# A0A8V0X2C5 (Neutral alpha-glucosidase AB), Gallus gallus

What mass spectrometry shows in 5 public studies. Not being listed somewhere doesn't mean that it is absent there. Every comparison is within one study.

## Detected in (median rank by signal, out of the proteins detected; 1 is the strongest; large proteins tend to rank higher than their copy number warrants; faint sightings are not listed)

- liver: rank 520 of 5300 (1 study)
- blood plasma: rank 260 of 660 (1 study)
- brain: rank 1100 of 6300 (1 study)
- DT40 cells: rank 1500 of 4100 (1 study)
- embryonic fibroblasts: rank 1200 of 2300 (1 study)